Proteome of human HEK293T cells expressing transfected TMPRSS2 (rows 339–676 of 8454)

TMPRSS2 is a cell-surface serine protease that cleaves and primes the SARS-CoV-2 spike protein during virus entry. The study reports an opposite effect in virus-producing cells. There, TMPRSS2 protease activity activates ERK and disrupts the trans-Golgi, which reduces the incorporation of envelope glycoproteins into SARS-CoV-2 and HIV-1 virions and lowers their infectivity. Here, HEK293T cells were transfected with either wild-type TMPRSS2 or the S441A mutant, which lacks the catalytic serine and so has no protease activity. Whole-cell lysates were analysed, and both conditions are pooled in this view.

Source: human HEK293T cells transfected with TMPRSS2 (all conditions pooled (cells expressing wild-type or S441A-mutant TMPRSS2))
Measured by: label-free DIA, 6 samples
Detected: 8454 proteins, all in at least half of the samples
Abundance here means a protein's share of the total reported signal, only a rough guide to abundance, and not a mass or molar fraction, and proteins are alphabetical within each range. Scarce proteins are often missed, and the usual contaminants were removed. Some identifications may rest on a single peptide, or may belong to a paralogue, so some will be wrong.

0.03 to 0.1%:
ACO2
ACOT13
ACTR2
ACTR3
AIMP1
AIMP2
AK1
AKR1B1
ALYREF
ANP32B
ANP32E
ANXA6
API5
ARCN1
ARF4
ARF6
ARL3
ARPC4
ATP5PB
BAX
BCAP31
BRIX1
BSG
BUB3
CAD
CAPRIN1
CDK1
CEPT1
CGGBP1
CKAP2
CKAP4
CLIC4
CLTC
CMPK1
CNN3
CNP
COPA
COPB1
CRK
CSTF2
CUL4B
DAP3
DARS1
DCTPP1
DDOST
DDX18
DDX39A
DDX42
DHX15
DNAJA1
DPM1
DRAP1
DTYMK
ECHS1
EEF1A1/EEF1A1P5
EEF1E1
EIF2AK2
EIF2S2
EIF3A
EIF3B
EIF3CL/EIF3C
EIF3E
EIF3M
EIF4E
EIF4G1
EIF5
ERH
ERLIN2
ERP29
ESD
ETF1
ETFA
ETFB
EXOSC4
FAM50A
FARSB
FASN
FBL
FH
FHL1
FKBP10
G6PD
GARS1
GART
GCN1
GGCT
GLOD4
GNB1
GPI
GRPEL1
GSTM2
H1-0
HADHB
HDGF
HEATR1
HMGB3
HMGN5
HNRNPF
HNRNPH3
HP1BP3
HUWE1
HYOU1
IDH2
IMPDH2
IPO7
IQGAP1
JPT2
KPNA6
LARS1
LETM1
LMNB2
LRCH1
LRRC40
LSM2
LSM6
LTA4H
LUC7L3
LZIC
MACROH2A2
MARS1
MAT2B
MCM2
MCM4
MCM6
MRPL12
MRPL17
MRPL21
MRPS6
MSH2
MSH6
MTHFD1L
MTPN
MYH10
MYH9
MYL12B/MYL12A
MYL6
NAP1L4
NARS1
NCAPD2
NDUFA4
NDUFS1
NDUFS3
NOLC1
NPM1
NSF
NSFL1C
NUDT21
NUP93
OXSR1
PABPC1
PALS2
PARK7
PBDC1
PCNP
PDAP1
PDCD5
PFDN2
PGRMC2
PITPNB
PPA1
PPIL1
PPM1G
PPP1CC
PRPF8
PRRC2C
PSIP1
PSMA6
PSMC2
PSMC3
PSMC6
PSMD1
PSMD14
PSMD2
PSMD7
PSMD9
PSME1
PSPH
PUF60
RAB10
RAB2A
RAD23B
RANGAP1
RARS1
RBBP4
RBM14
RBM25
RBM39
RCC1
RNPS1
RO60
RPF2
RPL10
RPL12
RPL13
RPL17
RPL18A
RPL22
RPL7
RPN1
RPS10
RPS11
RPS19
RPS23
RSL1D1
RTCB
RTN4
RTRAF
S100A11
SAFB2
SCAF8
SEC22B
SEC24C
SEPTIN9
SERPINH1
SETSIP/SET
SF1
SF3A1
SF3A3
SF3B2
SFPQ
SHTN1
SLC3A2
SNRNP200
SNRNP70
SNRPA1
SNRPC
SNRPD3
SNRPE
SNU13
SRP68
SRSF4
STRAP
SUPT16H
TAF15
TARS1
TBCE
THRAP3
TIMM13
TIMM44
TIMM9
TLN1
TMSB4X
TOMM70
TPD52L2
TPM4
TPR
TPT1
TXNDC5
UBE2I
UCHL1
UPF1
USO1
USP10
VAPA
VBP1
VPS35
VPS4B
ZNF207

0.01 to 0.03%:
ACP1
ADAR
AHSA1
ALDH18A1
ALDH6A1
ALDH7A1
ARL6IP5
ATP5F1C
ATP5MG
BLVRA
CAPZB
CBX3
CPNE3
CSE1L
CTSD
DDX6
DHX30
DKC1
EDC4
EIF4A3
EIF4EBP1
EMD
EPPK1
EXOSC5
FKBP3
GAPVD1
H1-2
HADH
HM13
HSD17B12
HSPH1
IARS2
IGF2BP3
KARS1
KPNA2
MAGOHB
MKI67
MRPL45
MRPS9
NAPA
NCBP1
NDUFA13
NEK9
NHLRC2
NUDC
OGA
OSTC
PACSIN2
PBK
PDXK
PGM1
POLD1
PPAT
PRDX5
PSMA7
PSMC4
PSMD3
PYGB
RANBP2
RAVER1
RPL19
RPL7L1
RPN2
RRS1
SARNP
SBDS
SLC25A11
SMARCB1
SMC4
SMU1
SON
TACO1
TICRR
TMX1
TPM3
TUBB2A
UBA2
VDAC2
WARS1
WDR1